**WDR91 (WD repeat domain 91) in Chlorocebus sabaeus [A0A0D9R9V3]**

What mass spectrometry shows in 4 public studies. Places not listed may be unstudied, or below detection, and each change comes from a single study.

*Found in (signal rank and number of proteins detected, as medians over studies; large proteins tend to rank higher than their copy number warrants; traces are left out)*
Vero E6 cells | #1500 of 5100 (2 studies, 620 to 2400)
Vero E6 cells (Chlorocebus sabaeus with Severe acute respiratory syndrome coronavirus 2) | #2300 of 4400 (3 studies, 1200 to 3000)
COS-7 cells | #4900 of 7900 (1 study)

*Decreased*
SARS-CoV-2 infection (24 h) vs mock — Vero E6 African green monkey kidney cells — 1.3× (n=3)